**SLMAP (sarcolemma associated protein), Equus caballus**

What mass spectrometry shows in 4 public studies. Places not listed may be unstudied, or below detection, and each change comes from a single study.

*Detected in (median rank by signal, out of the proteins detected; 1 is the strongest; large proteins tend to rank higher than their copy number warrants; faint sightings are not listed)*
right ventricle  no. 230 of 4600 (1 study)
left atrium  no. 550 of 3100 (3 studies, 220 to 950)
right atrium  no. 630 of 3900 (2 studies, 240 to 1000)
left ventricle  no. 630 of 3600 (2 studies, 190 to 1100)
superficial digital flexor tendon  no. 2600 of 4600 (1 study)
deep digital flexor tendon  no. 2500 of 3900 (1 study)